## Homo sapiens H2BC9 Histone H2B type 1-H [Q93079]

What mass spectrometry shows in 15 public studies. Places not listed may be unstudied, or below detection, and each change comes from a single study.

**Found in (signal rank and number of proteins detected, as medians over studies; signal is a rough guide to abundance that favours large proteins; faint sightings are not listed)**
- microglia  #3 of 7200 (1 study)
- MCF7-TR cells  #9 of 1300 (1 study)
- intestine  #26 of 2600 (1 study)
- lymph node  #26 of 2000 (1 study)
- thyroid  #29 of 1900 (1 study)
- AMO-1 cells  #46 of 2600 (1 study)
- hair shaft  #47 of 440 (1 study)
- iPS cells  #620 of 3800 (2 studies, 84 to 1200)

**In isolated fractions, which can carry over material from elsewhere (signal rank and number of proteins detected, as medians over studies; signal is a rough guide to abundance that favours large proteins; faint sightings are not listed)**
- Jurkat cells, extracellular vesicles  #4 of 1600 (1 study)
- HEK293 cells, chromatin  #12 of 4500 (1 study)
- ovary, extracellular matrix-enriched fraction  #13 of 220 (1 study)
- intestinal organoids, culture medium  #19 of 92 (1 study)
- fimbria, extracellular matrix-enriched fraction  #25 of 110 (1 study)
- fallopian tube, extracellular matrix-enriched fraction  #27 of 120 (1 study)
- H9 embryonic stem cells, acid extractome  #32 of 110 (1 study)

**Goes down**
- SARS-CoV infection (48 h) vs mock, in human Huh7 hepatoma cells: 1.6x (n=3)

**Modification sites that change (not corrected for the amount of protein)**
- K6 acetylation (Q93079): MS-275 (3 µM, 6 h) vs untreated, in human HAP1 cells: 1.3x higher (n=3)
- K6 acetylation (Q93079): MS-275 (3 µM, 24 h) vs untreated, in human HAP1 cells: 3.8x higher (n=3)